Rattus norvegicus ENSRNOG00000067079 – Ig-like domain-containing protein

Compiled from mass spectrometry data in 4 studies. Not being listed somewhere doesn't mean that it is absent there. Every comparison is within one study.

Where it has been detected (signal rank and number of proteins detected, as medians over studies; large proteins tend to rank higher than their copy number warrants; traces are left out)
- blood plasma; no. 120 of 670 (2 studies, 110 to 120)
- intestinal fluid; no. 110 of 480 (1 study)
- lung; no. 990 of 5100 (1 study)
- skeletal muscle; no. 1300 of 3400 (1 study)
- kidney; no. 2700 of 5100 (1 study)
- testis; no. 3200 of 5600 (1 study)

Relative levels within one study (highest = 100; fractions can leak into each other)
- lung 100, skeletal muscle 70, kidney 26, testis 20

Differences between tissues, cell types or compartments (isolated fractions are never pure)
- lung vs kidney [Rattus norvegicus]: 3.5x higher (n=4)
- leg muscle vs kidney [Rattus norvegicus]: 2.8x higher (n=4)